**Transmembrane protein 70 homolog, mitochondrial (Tmem70), Drosophila melanogaster**

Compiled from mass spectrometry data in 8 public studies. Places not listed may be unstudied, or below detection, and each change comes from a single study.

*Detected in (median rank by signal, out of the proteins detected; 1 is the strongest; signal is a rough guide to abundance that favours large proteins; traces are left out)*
  larva — #1500 of 5100 (2 studies, 1300 to 1800)
  flight muscle — #1200 of 2200 (1 study)
  prepupa — #2500 of 6900 (1 study)
  head — #2400 of 5300 (3 studies, 2000 to 2700)
  S2R+ cells — #2800 of 4300 (1 study)

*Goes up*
  dissected guts of adult female Drosophila melanogaster | P. entomophila infection (16 h) vs uninfected | 1.7x (n=5)
  Drosophila S2R+ cells | Virilizer knockdown vs lacZ control knockdown | 1.5x (n=4)